== VITISV_010727 – Chlorophyll a-b binding protein, chloroplastic, Vitis vinifera [A5C288] ==

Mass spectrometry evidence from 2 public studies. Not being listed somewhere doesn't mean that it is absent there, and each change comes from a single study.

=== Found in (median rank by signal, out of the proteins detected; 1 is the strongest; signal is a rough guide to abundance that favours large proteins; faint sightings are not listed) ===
- young leaf (Vitis vinifera with Grapevine red blotch virus) [#16 of 2400 (1 study)]
- young leaf [#17 of 2400 (1 study)]
- leaf (Vitis vinifera with Grapevine red blotch virus) [#39 of 3000 (1 study)]
- leaf [#47 of 2900 (1 study)]
- leaf petiole [#63 of 3900 (1 study)]
- leaf petiole (Vitis vinifera with Grapevine red blotch virus) [#79 of 4000 (1 study)]
- berry skin [#54 of 1000 (1 study)]
- berry skin (Vitis vinifera with Vitis berlandieri with Vitis riparia) [#74 of 1000 (1 study)]
- berry skin (Vitis vinifera with Vitis labrusca) [#98 of 820 (1 study)]